**PC 22:6_16:0**

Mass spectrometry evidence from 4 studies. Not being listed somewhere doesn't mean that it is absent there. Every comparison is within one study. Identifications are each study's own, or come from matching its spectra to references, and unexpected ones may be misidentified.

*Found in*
- U2OS cells (Homo sapiens)  1 study
- lung (Mus musculus)  1 study
- lung (Mus musculus with Mycobacterium tuberculosis)  1 study
- mPDAC1 cells (Mus musculus)  1 study
- pancreatic cancer cells (Mus musculus)  1 study
- CD8+ T cells (Mus musculus)  1 study

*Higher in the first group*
- lung of adult female BALB/c mice; 12 weeks after Mycobacterium tuberculosis infection vs uninfected: 1.6-fold (n=5)

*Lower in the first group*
- KrasG12D; Trp53-null mouse pancreatic ductal adenocarcinoma cells (mPDAC1) cultured in RPMI-1640; lipid-depleted vs lipid-replete serum, in RPMI: 1.9-fold (n=3)
- KrasG12D; Trp53-null mouse pancreatic ductal adenocarcinoma cells (mPDAC1) cultured in TIFM supplemented with 1.149 mM arginine; lipid-depleted vs lipid-replete serum, in TIFM + arginine: 1.6-fold (n=3)